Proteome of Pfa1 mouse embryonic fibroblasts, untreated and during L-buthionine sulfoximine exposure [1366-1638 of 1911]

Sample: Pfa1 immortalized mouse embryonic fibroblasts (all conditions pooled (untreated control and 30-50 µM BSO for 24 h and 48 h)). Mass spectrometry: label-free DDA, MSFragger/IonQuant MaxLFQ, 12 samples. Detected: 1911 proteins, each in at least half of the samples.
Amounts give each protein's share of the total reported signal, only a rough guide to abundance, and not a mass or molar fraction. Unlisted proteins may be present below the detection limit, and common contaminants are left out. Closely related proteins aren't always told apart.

Txlna (Alpha-taxilin): 90 ppm, seen in 11 of 12; Cul3 (Cullin-3): 90 ppm; Wdr46 (WD repeat-containing protein 46): 90 ppm; Ythdf3 (YTH domain-containing family protein 3): 90 ppm; Mepce (7SK snRNA methylphosphate capping enzyme): 90 ppm; Ints7 (Integrator complex subunit 7): 90 ppm, seen in 6 of 12; Ykt6 (Synaptobrevin homolog YKT6): 90 ppm; Trmt1 (tRNA (guanine(26)-N(2))-dimethyltransferase): 90 ppm, seen in 9 of 12; Itgav (Integrin alpha-V): 90 ppm; Plod2 (Procollagen-lysine,2-oxoglutarate 5-dioxygenase 2): 89 ppm, seen in 10 of 12; Rfc3 (Replication factor C subunit 3): 89 ppm; Mad2l1 (Mitotic spindle assembly checkpoint protein MAD2A): 89 ppm, seen in 11 of 12; Dnttip2 (Deoxynucleotidyltransferase terminal-interacting protein 2): 89 ppm; Phax (Phosphorylated adapter RNA export protein): 89 ppm; Carm1 (Histone-arginine methyltransferase CARM1): 89 ppm; FAM120A (Constitutive coactivator of PPAR-gamma-like protein 1): 89 ppm; Pus7 (Pseudouridylate synthase 7 homolog): 88 ppm.
Mad1l1 (Mitotic spindle assembly checkpoint protein MAD1): 88 ppm, seen in 9 of 12; Prpf3 (U4/U6 small nuclear ribonucleoprotein Prp3): 88 ppm; Lsm8 (U6 snRNA-associated Sm-like protein LSm8): 88 ppm; Csrp1 (Cysteine and glycine-rich protein 1): 87 ppm; Surf4 (Surfeit locus protein 4): 87 ppm, seen in 10 of 12; Lin7c (Protein lin-7 homolog C): 87 ppm; Pspc1 (Paraspeckle component 1): 87 ppm; Sfxn1 (Sideroflexin-1): 87 ppm; Fkbp10 (Peptidyl-prolyl cis-trans isomerase FKBP10): 87 ppm; Cip2a (Protein CIP2A): 87 ppm; Picalm (Phosphatidylinositol-binding clathrin assembly protein): 87 ppm; Lrpap1 (Alpha-2-macroglobulin receptor-associated protein): 87 ppm, seen in 11 of 12; Uba3 (NEDD8-activating enzyme E1 catalytic subunit): 87 ppm; Tjp1 (Tight junction protein 1): 87 ppm; Rfc4 (Replication factor C subunit 4): 87 ppm; Slc12a9 (Solute carrier family 12 member 9): 87 ppm; Mix23 (Protein MIX23): 87 ppm.
Pfdn5 (Prefoldin subunit 5): 87 ppm; Psap (Prosaposin): 87 ppm, seen in 7 of 12; Rprd1b (Regulation of nuclear pre-mRNA domain-containing protein 1B): 86 ppm; Comt (Catechol O-methyltransferase): 86 ppm; Acad9 (Complex I assembly factor ACAD9, mitochondrial): 86 ppm; Ppp3ca (Protein phosphatase 3 catalytic subunit alpha): 86 ppm; Rcn2 (Reticulocalbin-2): 86 ppm, seen in 9 of 12; Pum3 (Pumilio homolog 3): 86 ppm; Ranbp2 (E3 SUMO-protein ligase RanBP2): 86 ppm; Cul1 (Cullin-1): 86 ppm; Ppfibp1 (Liprin-beta-1): 86 ppm; Spag7 (Sperm-associated antigen 7): 86 ppm, seen in 8 of 12; Tubg1 (Tubulin gamma-1 chain): 86 ppm; Slk (STE20-like serine/threonine-protein kinase): 85 ppm; Txndc9 (Thioredoxin domain-containing protein 9): 85 ppm, seen in 11 of 12; Scaf8 (SR-related and CTD-associated factor 8): 85 ppm, seen in 9 of 12; Wdr3 (WD repeat-containing protein 3): 85 ppm.
Sart3 (Spliceosome associated factor 3, U4/U6 recycling protein): 85 ppm; Pam16 (Mitochondrial import inner membrane translocase subunit TIM16): 85 ppm, seen in 6 of 12; Pbk (Lymphokine-activated killer T-cell-originated protein kinase): 85 ppm, seen in 10 of 12; Atp5mk (ATP synthase F(0) complex subunit k, mitochondrial): 85 ppm, seen in 11 of 12; Cnot1 (CCR4-NOT transcription complex subunit 1): 84 ppm; Mrpl10 (Large ribosomal subunit protein uL10m): 84 ppm, seen in 8 of 12; Ppig (Peptidyl-prolyl cis-trans isomerase G): 84 ppm; Ndrg1 (Protein NDRG1): 84 ppm, seen in 11 of 12; Ndufb10 (NADH dehydrogenase [ubiquinone] 1 beta subcomplex subunit 10): 84 ppm; Noc4l (Nucleolar complex protein 4 homolog): 84 ppm; Parva (Alpha-parvin): 84 ppm; Msh2 (DNA mismatch repair protein Msh2): 84 ppm; Cep170 (Centrosomal protein of 170 kDa): 84 ppm; Cul5 (Cullin-5): 84 ppm; Msh6 (DNA mismatch repair protein Msh6): 83 ppm; Bag2 (BAG family molecular chaperone regulator 2): 83 ppm; Arfgap2 (ADP-ribosylation factor GTPase-activating protein 2): 83 ppm.
Son (Protein SON): 83 ppm; Prep (Prolyl endopeptidase): 83 ppm, seen in 9 of 12; Usp5 (Ubiquitin carboxyl-terminal hydrolase 5): 83 ppm; Rnmt (mRNA cap guanine-N(7) methyltransferase): 83 ppm; Txndc12 (Thioredoxin domain-containing protein 12): 83 ppm, seen in 9 of 12; Vrk1 (Serine/threonine-protein kinase VRK1): 83 ppm; Snx6 (Sorting nexin-6): 83 ppm; Prkaca (cAMP-dependent protein kinase catalytic subunit alpha): 83 ppm; Ube2v1 (Ubiquitin-conjugating enzyme E2 variant 1): 82 ppm, seen in 8 of 12; Atf1 (Cyclic AMP-dependent transcription factor ATF-1): 82 ppm, seen in 10 of 12; Ivd (Isovaleryl-CoA dehydrogenase, mitochondrial): 82 ppm, seen in 10 of 12; Nop16 (Nucleolar protein 16): 82 ppm, seen in 11 of 12; Ptpn23 (Tyrosine-protein phosphatase non-receptor type 23): 82 ppm; Esf1 (ESF1 homolog): 82 ppm; Ppp1r10 (Serine/threonine-protein phosphatase 1 regulatory subunit 10): 81 ppm, seen in 10 of 12; Bclaf1 (Bcl-2-associated transcription factor 1): 81 ppm; Hdgfl2 (Hepatoma-derived growth factor-related protein 2): 81 ppm, seen in 7 of 12.
Cisd2 (CDGSH iron-sulfur domain-containing protein 2): 81 ppm; Trim47 (E3 ubiquitin-protein ligase TRIM47): 81 ppm; Sf3b6 (Splicing factor 3B subunit 6): 81 ppm; Rrp1 (Ribosomal RNA processing protein 1 homolog A): 81 ppm; Ppp1r18 (Phostensin): 81 ppm; Prpf31 (U4/U6 small nuclear ribonucleoprotein Prp31): 80 ppm, seen in 8 of 12; Zranb2 (Zinc finger Ran-binding domain-containing protein 2): 80 ppm, seen in 9 of 12; RtcA (RNA 3'-terminal phosphate cyclase): 80 ppm; Ddah1 (N(G),N(G)-dimethylarginine dimethylaminohydrolase 1): 80 ppm, seen in 9 of 12; Tm9sf3 (Transmembrane 9 superfamily member 3): 80 ppm; Lss (Lanosterol synthase): 80 ppm; Junb (Transcription factor JunB): 80 ppm; Aldh9a1 (4-trimethylaminobutyraldehyde dehydrogenase): 79 ppm; Trir (Telomerase RNA component interacting RNase): 79 ppm, seen in 10 of 12; Ptpa (Serine/threonine-protein phosphatase 2A activator): 79 ppm; Tpx2 (Targeting protein for Xklp2): 79 ppm, seen in 10 of 12; Btf3l4 (Transcription factor BTF3 homolog 4): 79 ppm.
Dnajb4 (DnaJ homolog subfamily B member 4): 79 ppm, seen in 10 of 12; Fmr1 (Fragile X messenger ribonucleoprotein 1): 79 ppm; Aco1 (Cytoplasmic aconitate hydratase): 79 ppm, seen in 11 of 12; Atp6v1e1 (V-type proton ATPase subunit E 1): 79 ppm, seen in 9 of 12; Scfd1 (Sec1 family domain-containing protein 1): 79 ppm; Emc8 (ER membrane protein complex subunit 8): 79 ppm, seen in 9 of 12; Nherf1 (Na(+)/H(+) exchange regulatory cofactor NHE-RF1): 79 ppm; Uhrf1 (E3 ubiquitin-protein ligase UHRF1): 78 ppm, seen in 11 of 12; Tbca (Tubulin-specific chaperone A): 78 ppm, seen in 10 of 12; Ngdn (Neuroguidin): 78 ppm, seen in 11 of 12; Snx9 (Sorting nexin-9): 78 ppm; Plxnb2 (Plexin-B2): 78 ppm, seen in 9 of 12; Fam98a (Protein FAM98A): 78 ppm; Letm1 (Mitochondrial proton/calcium exchanger protein): 78 ppm; Cryz (Quinone oxidoreductase): 78 ppm; Mki67 (Proliferation marker protein Ki-67): 77 ppm; Exosc5 (Exosome complex component RRP46): 77 ppm.
Eif4e2 (Eukaryotic translation initiation factor 4E type 2): 77 ppm; Ehd4 (EH domain-containing protein 4): 77 ppm; Papss1 (Bifunctional 3'-phosphoadenosine 5'-phosphosulfate synthase 1): 77 ppm; Sec62 (Translocation protein SEC62): 77 ppm; Pmpcb (Mitochondrial-processing peptidase subunit beta): 76 ppm; Idh3g (Isocitrate dehydrogenase [NAD] subunit gamma 1, mitochondrial): 76 ppm; Zwint (Outer kinetochore KNL1 complex subunit ZWINT): 76 ppm; Ppp1r12a (Protein phosphatase 1 regulatory subunit 12A): 76 ppm; Praf2 (PRA1 family protein 2): 76 ppm, seen in 11 of 12; Prpsap2 (Phosphoribosyl pyrophosphate synthase-associated protein 2): 76 ppm; Nsa2 (Ribosome biogenesis protein NSA2 homolog): 76 ppm, seen in 11 of 12; Tbc1d15 (TBC1 domain family member 15): 76 ppm; Usp39 (Ubiquitin carboxyl-terminal hydrolase 39): 76 ppm; Kras (GTPase KRas): 75 ppm; Hnrnpul1 (Heterogeneous nuclear ribonucleoprotein U-like protein 1): 75 ppm, seen in 11 of 12; Slfn9 (Schlafen family member 9): 75 ppm, seen in 11 of 12; Hmox2 (Heme oxygenase 2): 75 ppm.
Slc39a7 (Zinc transporter SLC39A7): 75 ppm; Tpd52 (Tumor protein D52): 75 ppm; Fbln2 (Fibulin-2): 75 ppm; Ubxn1 (UBX domain-containing protein 1): 75 ppm; Mlec (Malectin): 75 ppm; Rbm12 (RNA-binding protein 12): 75 ppm, seen in 8 of 12; Strn (Striatin): 74 ppm, seen in 8 of 12; Mrpl19 (Large ribosomal subunit protein bL19m): 74 ppm, seen in 11 of 12; Exosc8 (Exosome complex component RRP43): 74 ppm, seen in 8 of 12; Sacm1l (Phosphatidylinositol-3-phosphatase SAC1): 74 ppm, seen in 9 of 12; Myadm (Myeloid-associated differentiation marker): 74 ppm, seen in 10 of 12; Dync1li2 (Cytoplasmic dynein 1 light intermediate chain 2): 74 ppm; Trip13 (Pachytene checkpoint protein 2 homolog): 74 ppm, seen in 11 of 12; Nup160 (Nuclear pore complex protein Nup160): 74 ppm; Asah1 (Acid ceramidase): 74 ppm; Slc1a4 (Neutral amino acid transporter A): 74 ppm; Sltm (SAFB-like transcription modulator): 74 ppm, seen in 10 of 12.
Arfip1 (Arfaptin-1): 73 ppm; Skp1 (S-phase kinase-associated protein 1): 73 ppm; Clns1a (Methylosome subunit pICln): 73 ppm, seen in 7 of 12; Rad50 (DNA repair protein RAD50): 73 ppm, seen in 10 of 12; Rnpep (Aminopeptidase B): 72 ppm; Purb (Transcriptional regulator protein Pur-beta): 72 ppm; Apoo (MICOS complex subunit Mic26): 72 ppm; Pds5a (Sister chromatid cohesion protein PDS5 homolog A): 72 ppm; Ddx24 (ATP-dependent RNA helicase DDX24): 72 ppm, seen in 11 of 12; Utp14a (U3 small nucleolar RNA-associated protein 14 homolog A): 72 ppm; Cyp20a1 (Cytochrome P450 20A1): 72 ppm; Nomo1 (BOS complex subunit NOMO1): 72 ppm; Noc2l (Nucleolar complex protein 2 homolog): 72 ppm; Csnk1a1 (Casein kinase I isoform alpha): 72 ppm, seen in 11 of 12; Lamtor3 (Ragulator complex protein LAMTOR3): 71 ppm, seen in 10 of 12; Acadl (Long-chain specific acyl-CoA dehydrogenase, mitochondrial): 71 ppm; Prp4k (Serine/threonine-protein kinase PRP4 homolog): 70 ppm, seen in 10 of 12.
Dnajb1 (DnaJ homolog subfamily B member 1): 70 ppm; Tax1bp3 (Tax1-binding protein 3): 70 ppm, seen in 8 of 12; Ubxn4 (UBX domain-containing protein 4): 70 ppm, seen in 11 of 12; Cpsf3 (Cleavage and polyadenylation specificity factor subunit 3): 70 ppm, seen in 10 of 12; Vps26a (Vacuolar protein sorting-associated protein 26A): 70 ppm; Brd2 (Bromodomain-containing protein 2): 70 ppm, seen in 11 of 12; Prpf38b (Pre-mRNA-splicing factor 38B): 70 ppm, seen in 10 of 12; Plrg1 (Pleiotropic regulator 1): 70 ppm; Smchd1 (Structural maintenance of chromosomes flexible hinge domain-containing protein 1): 70 ppm; Dcaf13 (DDB1- and CUL4-associated factor 13): 70 ppm; Trip10 (Cdc42-interacting protein 4): 70 ppm; Necap1 (Adaptin ear-binding coat-associated protein 1): 70 ppm, seen in 11 of 12; Akr1b8 (Aldose reductase-related protein 2): 70 ppm; Cope (Coatomer subunit epsilon): 70 ppm; Rfc2 (Replication factor C subunit 2): 69 ppm, seen in 10 of 12; Hp1bp3 (Heterochromatin protein 1-binding protein 3): 69 ppm; Nol6 (Nucleolar protein 6): 69 ppm.
Tbcd (Tubulin-specific chaperone D): 69 ppm; Snrnp40 (U5 small nuclear ribonucleoprotein 40 kDa protein): 69 ppm; Pgp (Glycerol-3-phosphate phosphatase): 68 ppm; Tor1aip1 (Torsin-1A-interacting protein 1): 68 ppm; Nit2 (Omega-amidase NIT2): 68 ppm, seen in 11 of 12; Aldh7a1 (Alpha-aminoadipic semialdehyde dehydrogenase): 68 ppm; Gstm1 (Glutathione S-transferase Mu 1): 68 ppm; Rnaseh2a (Ribonuclease H2 subunit A): 68 ppm, seen in 9 of 12; Stk24 (Serine/threonine-protein kinase 24): 68 ppm; Stxbp1 (Syntaxin-binding protein 1): 68 ppm, seen in 11 of 12; Osbp (Oxysterol-binding protein 1): 68 ppm, seen in 8 of 12; Cwc22 (Pre-mRNA-splicing factor CWC22 homolog): 67 ppm, seen in 11 of 12; Acot2 (Acyl-coenzyme A thioesterase 2, mitochondrial): 67 ppm; Fam98b (Protein FAM98B): 67 ppm, seen in 9 of 12; Slc6a6 (Sodium- and chloride-dependent taurine transporter): 67 ppm; Col5a2 (Collagen alpha-2(V) chain): 67 ppm, seen in 7 of 12; Trmt6 (tRNA (adenine(58)-N(1))-methyltransferase non-catalytic subunit TRM6): 67 ppm.
Nisch (Nischarin): 66 ppm; Ak1 (Adenylate kinase isoenzyme 1): 66 ppm; Cyfip1 (Cytoplasmic FMR1-interacting protein 1): 66 ppm; Ifi211 (Interferon-activable protein 211): 66 ppm, seen in 10 of 12; Optn (Optineurin): 66 ppm; Abcb1b (ATP-dependent translocase ABCB1): 66 ppm, seen in 11 of 12; Bgn (Biglycan): 66 ppm; Dhx36 (ATP-dependent DNA/RNA helicase DHX36): 65 ppm; Supt4h1a (Transcription elongation factor SPT4-A): 65 ppm, seen in 9 of 12; Csnk2a2 (Casein kinase II subunit alpha'): 65 ppm; Gsk3b (Glycogen synthase kinase-3 beta): 65 ppm; Gprc5a (Retinoic acid-induced protein 3): 65 ppm, seen in 8 of 12; U2surp (U2 snRNP-associated SURP motif-containing protein): 64 ppm; Mbd3 (Methyl-CpG-binding domain protein 3): 64 ppm; Acadvl (Very long-chain specific acyl-CoA dehydrogenase, mitochondrial): 64 ppm; Agps (Alkyldihydroxyacetonephosphate synthase, peroxisomal): 64 ppm, seen in 11 of 12; Stk39 (STE20/SPS1-related proline-alanine-rich protein kinase): 64 ppm, seen in 9 of 12.
Septin8 (Septin-8): 64 ppm; Pak1ip1 (p21-activated protein kinase-interacting protein 1): 64 ppm, seen in 10 of 12; Ncstn (Nicastrin): 64 ppm, seen in 11 of 12; Cux1 (Homeobox protein cut-like 1): 64 ppm; B3glct (Beta-1,3-glucosyltransferase): 64 ppm, seen in 11 of 12; Mat2a (S-adenosylmethionine synthase isoform type-2): 63 ppm, seen in 8 of 12; Tmsb10 (Thymosin beta-10): 63 ppm, seen in 7 of 12; Aatf (Protein AATF): 63 ppm; Ifi35 (Interferon-induced 35 kDa protein homolog): 63 ppm, seen in 8 of 12; Ube2a (Ubiquitin-conjugating enzyme E2 A): 63 ppm, seen in 9 of 12; Kgd4 (Alpha-ketoglutarate dehydrogenase component 4): 63 ppm, seen in 9 of 12; Nup43 (Nucleoporin Nup43): 63 ppm; Smad2 (Mothers against decapentaplegic homolog 2): 63 ppm, seen in 10 of 12; Bcl2l13 (Bcl-2-like protein 13): 63 ppm; Itpa (Inosine triphosphate pyrophosphatase): 63 ppm, seen in 10 of 12; Ezr (Ezrin): 62 ppm; Ttc1 (Tetratricopeptide repeat protein 1): 62 ppm.
Tns3 (Tensin-3): 62 ppm; Cox5a (Cytochrome c oxidase subunit 5A, mitochondrial): 62 ppm, seen in 10 of 12; Map3k20 (Mitogen-activated protein kinase kinase kinase 20): 61 ppm, seen in 7 of 12; Mrpl40 (Large ribosomal subunit protein mL40): 61 ppm, seen in 10 of 12; Tmem126a (Transmembrane protein 126A): 61 ppm, seen in 9 of 12; Tial1 (Nucleolysin TIAR): 61 ppm, seen in 6 of 12; Gorasp2 (Golgi reassembly-stacking protein 2): 61 ppm; Znf638 (Zinc finger protein 638): 61 ppm, seen in 11 of 12; Timm44 (Mitochondrial import inner membrane translocase subunit TIM44): 61 ppm; Lsm2 (U6 snRNA-associated Sm-like protein LSm2): 61 ppm, seen in 11 of 12; Kif11 (Kinesin-like protein KIF11): 61 ppm, seen in 11 of 12; Stat3 (Signal transducer and activator of transcription 3): 61 ppm, seen in 11 of 12; Polr1g (DNA-directed RNA polymerase I subunit RPA34): 60 ppm, seen in 8 of 12; Noc3l (Nucleolar complex protein 3 homolog): 60 ppm; Nup62 (Nuclear pore glycoprotein p62): 60 ppm; Slc25a13 (Electrogenic aspartate/glutamate antiporter SLC25A13, mitochondrial): 60 ppm; Nol7 (U3 small nucleolar RNA-associated protein NOL7): 60 ppm, seen in 10 of 12.
Cpsf2 (Cleavage and polyadenylation specificity factor subunit 2): 60 ppm; Utp15 (U3 small nucleolar RNA-associated protein 15 homolog): 60 ppm; Pbdc1 (Protein PBDC1): 60 ppm; Acsl4 (Long-chain-fatty-acid--CoA ligase 4): 59 ppm, seen in 8 of 12; Wdr75 (WD repeat-containing protein 75): 59 ppm; Sec23ip (SEC23-interacting protein): 59 ppm; Nup214 (Nuclear pore complex protein Nup214): 59 ppm; Sfxn3 (Sideroflexin-3): 59 ppm; Stam2 (Signal transducing adapter molecule 2): 59 ppm, seen in 10 of 12; Oga (Protein O-GlcNAcase): 59 ppm; Tia1 (Cytotoxic granule associated RNA binding protein TIA1): 59 ppm; Mff (Mitochondrial fission factor): 59 ppm, seen in 11 of 12; Pdlim5 (PDZ and LIM domain protein 5): 59 ppm, seen in 11 of 12; Far1 (Fatty acyl-CoA reductase 1): 59 ppm; Acads (Short-chain specific acyl-CoA dehydrogenase, mitochondrial): 59 ppm, seen in 11 of 12; Sec63 (Translocation protein SEC63 homolog): 58 ppm; Cobll1 (Cordon-bleu protein-like 1): 58 ppm.
Pwp1 (Periodic tryptophan protein 1 homolog): 58 ppm, seen in 9 of 12.